Serum lipids of male C57BL/6 mice with chronic Toxoplasma gondii infection, positive-ion LC-MS

Adult male C57BL/6 mice were infected intraperitoneally with cysts of the Me49 strain of Toxoplasma gondii. At seven weeks the infection is chronic and the mice develop cachexia, a wasting of muscle and fat driven by inflammation. Serum was collected after a 4-hour fast. Lipids were extracted and analysed by reversed-phase LC with QTOF mass spectrometry in positive ion mode.

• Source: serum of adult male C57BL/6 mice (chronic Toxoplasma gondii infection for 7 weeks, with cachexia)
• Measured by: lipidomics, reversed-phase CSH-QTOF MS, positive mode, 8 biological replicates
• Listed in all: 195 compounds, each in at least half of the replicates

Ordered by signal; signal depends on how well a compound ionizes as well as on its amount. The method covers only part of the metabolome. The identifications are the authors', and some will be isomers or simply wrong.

1. PC 34:2
2. LPC 16:0
3. PC 36:2
4. PC 38:6
5. LPC 18:2
6. LPC 18:0
7. PC 36:4
8. PC 34:1
9. PC 38:4
10. PC 36:3
11. TG 16:0_18:1_18:2
12. TG 52:4
13. LPC 20:4
14. CE 18:2
15. TG 18:0_18:2_18:3
16. PC 40:6
17. LPC 18:1
18. PC 38:5
19. PC 40:7
20. TG 16:0_18:1_18:1
21. TG 18:1_18:1_18:2
22. LPC 22:6
23. SM 34:1;O2
24. TG 50:2
25. CE 20:4
26. TG 56:7
27. TG 18:0_18:1_18:2
28. PC 40:9
29. PC 36:1
30. PC 38:3
31. PC 32:0
32. CE 22:6
33. PC 34:3
34. TG 50:3
35. SM 42:2;O2
36. PC 40:5
37. TG 56:6
38. TG 54:6
39. TG 54:5
40. LPC 20:3
41. PC 35:2
42. TG 50:1
43. PC 36:5
44. TG 58:8
45. TG 18:1_18:2_20:1
46. TG 18:2_18:2_18:3
47. PC 32:1
48. TG 18:2_18:2_20:1
49. SM 40:1;O2
50. TG 18:2_20:4_20:4
51. TG 56:5
52. LPC 16:1
53. TG 54:2
54. CE 18:1
55. PC 34:0
56. TG 54:7
57. PC P-38:4 or PC O-38:5
58. SM 42:1;O2
59. PC 35:3
60. Cholesterol
61. LPE 20:4
62. PC 33:2
63. TG 48:1
64. TG 18:1_18:2_22:4
65. PC 40:8
66. TG 52:1
67. PC 38:2
68. LPC 22:5
69. PC 30:0
70. PC P-36:3 or PC O-36:4
71. SM 36:2;O2
72. PC 39:6
73. CAR 16:0
74. SM 40:2;O2
75. TG 56:3
76. TG 18:2_20:4_22:6
77. PC P-34:1 or PC O-34:2
78. TG 53:4
79. PC 37:4
80. SM 36:1;O2
81. PC P-38:5 or PC O-38:6
82. SM 34:2;O2
83. PC 37:2
84. TG 48:2
85. TG 52:3
86. TG 51:3
87. TG 18:2_20:4_20:5
88. LPC 15:0
89. TG 56:9
90. LPE 18:2
91. PC P-36:4 or PC O-36:5
92. LPC 20:2
93. CAR 18:1
94. PC 38:7
95. Cer 42:2;O2
96. TG 53:3
97. TG 51:2
98. PC 33:1
99. TG 51:4
100. CE 18:3
101. LPC 20:0
102. SM 34:0;O2
103. SM 41:1;O2
104. CAR 18:2
105. PC 35:1
106. LPC 18:3
107. LPC 20:1
108. LPC 20:5
109. PC 40:4
110. PC P-38:6 or PC O-38:7
111. Cer 18:1;O2/24:0
112. TG 17:1_18:2_18:2
113. PC 37:3
114. CE 16:1
115. PC 42:10
116. TG 58:2
117. PC P-40:6 or PC O-40:7
118. TG 54:1
119. TG 56:2
120. SM 38:2;O2
121. PC 32:2
122. PE 38:4
123. TG 54:8
124. SM 41:2;O2
125. TG 58:3
126. LPC 22:4
127. PC O-32:0
128. LPE 18:0
129. LPC O-16:0
130. SM 38:1;O2
131. PC O-40:7
132. LPC 14:0
133. GlcCer 42:2;O2
134. PC P-34:2 or PC O-34:3
135. Cer 40:1;O2
136. TG 58:6
137. SM 33:1;O2
138. PC O-38:4
139. PC 39:4
140. TG 48:3
141. PC 38:1
142. PE O-36:5
143. TG 60:3
144. PC P-40:5 or PC O-40:6
145. LPC 17:1
146. TG 49:1
147. PE 38:6
148. DG 36:4
149. DG 36:3
150. TG 59:3
151. CAR 18:0
152. LPC P-18:0 or LPC O-18:1
153. PC P-36:1 or PC O-36:2
154. TG 51:1
155. GlcCer 40:1;O2
156. PC 31:0
157. PC 35:4
158. TG 60:4
159. GlcCer 42:1;O2
160. PC 37:6
161. PE P-38:5 or PE O-38:6
162. PC P-32:1 or PC O-32:2
163. PC P-38:3 or PC O-38:4
164. PC P-40:4 or PC O-40:5
165. Cer 41:1;O2
166. PC O-32:1
167. PE 36:2
168. TG 62:3
169. PC P-42:5 or PC O-42:6
170. PC P-40:3 or PC O-40:4
171. DG 34:2
172. SM 39:1;O2
173. SM 32:1;O2
174. LacCer 18:1;O2/16:0
175. PE O-36:3
176. CAR 14:1
177. PC 34:4
178. TG 56:1
179. PC 42:6
180. DG 38:6
181. CAR 14:2
182. PC 33:0
183. SM 37:1;O2
184. TG 62:4
185. SM 42:3;O2  found in 7 of 8
186. TG 50:5
187. PC 42:5
188. PC P-38:2 or PC O-38:3
189. SM 36:0;O2
190. SM 40:0;O2
191. PC P-42:4 or PC O-42:5
192. TG 58:1  found in 6 of 8
193. TG 48:4
194. SM 39:2;O2
195. TG 56:4  found in 7 of 8

Choline-containing lipids dominate: PC 34:2, LPC 16:0, PC 36:2 and PC 38:6 give the strongest signals, followed by triacylglycerols and cholesteryl esters carrying linoleate. Positive-mode ionization favours phosphatidylcholines, so signal rank is not a direct measure of amount.